== Nucleobindin-2 (LOC408600) in Apis mellifera ==

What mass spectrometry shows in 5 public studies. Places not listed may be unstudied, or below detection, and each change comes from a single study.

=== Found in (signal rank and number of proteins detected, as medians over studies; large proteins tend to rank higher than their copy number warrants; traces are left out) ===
venom — #17 of 75 (3 studies, 16 to 17)
sperm — #840 of 3400 (1 study)
whole body — #620 of 1700 (1 study)